Saccharomyces cerevisiae YCR051W (Ankyrin repeat-containing protein YCR051W) [P25631]

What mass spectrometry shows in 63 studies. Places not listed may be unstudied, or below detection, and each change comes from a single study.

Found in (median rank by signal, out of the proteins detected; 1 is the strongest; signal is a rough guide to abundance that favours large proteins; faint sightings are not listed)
- colonies | rank 590 of 2500 (1 study)
- cultured cells | rank 1100 of 3300 (56 studies, middle half 840 to 1600)

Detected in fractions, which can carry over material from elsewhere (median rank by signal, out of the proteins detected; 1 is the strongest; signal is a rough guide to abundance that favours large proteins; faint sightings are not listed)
- cultured cells, cytosol | rank 670 of 2600 (1 study)
- cultured cells, soluble fraction | rank 700 of 2700 (2 studies, 650 to 740)

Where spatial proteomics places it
- nucleus | yeast cells

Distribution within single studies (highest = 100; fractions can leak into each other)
- fractions of cultured cells: 30 kDa filter retentate 100, 50 kDa filter retentate 81, 100 kDa filter retentate 41
- fractions of cultured cells: cytosol 100, 3,000 g pellet 20, 12,000 g pellet 19, 1,000 g pellet 18, down to 6,000 g pellet 17

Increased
- chromatin fraction of alpha-factor G1-arrested Saccharomyces cerevisiae cells; Zeocin vs untreated, in wild-type cells: 1.4× (n=3)
- Saccharomyces cerevisiae anchor-away strain cells; 42 °C for 30 min vs 25 °C, control strain: 2.4× (n=3)
- Saccharomyces cerevisiae anchor-away strain cells; 42 °C for 30 min vs 25 °C, Hsf1-depleted Msn2/4-deleted cells: 2.7× (n=3)
- Saccharomyces cerevisiae cells grown on synthetic minimal glucose medium for 24 h; PMR1 deletion vs wild type: 1.4× (n=3)
- haploid Saccharomyces cerevisiae cells grown in SCD medium; prior heat shock vs no heat shock, 1 h glucose starvation: 1.8× (n=4)
- mitochondria isolated from Saccharomyces cerevisiae YPH499 cells; 37 °C vs 23 °C in wild type: 3.5× (n=4)

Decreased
- wild-type Saccharomyces cerevisiae cells grown in SCD medium; tunicamycin (4 h) vs untreated: 1.7× (n=4)
- Saccharomyces cerevisiae cells; ethanol vs glucose as carbon source, wild type: 2.8× (n=4)

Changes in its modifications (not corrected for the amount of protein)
- S145 phosphorylation (P25631): Saccharomyces cerevisiae wild-type cells grown in synthetic dextrose complete medium; nitrogen starvation vs exponential growth, wild type: 7.1× higher (n=6)